== Danio rerio coro1a, Coronin ==

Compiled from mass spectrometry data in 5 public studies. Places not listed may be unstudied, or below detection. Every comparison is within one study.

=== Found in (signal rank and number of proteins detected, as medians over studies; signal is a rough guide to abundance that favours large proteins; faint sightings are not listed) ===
sperm — no. 630 of 4700 (1 study)
atrium — no. 1100 of 5300 (1 study)
endothelial cells — no. 730 of 2000 (1 study)
ventricle — no. 1500 of 5000 (1 study)
larval trunk — no. 1700 of 5700 (1 study)
liver — no. 2100 of 5200 (1 study)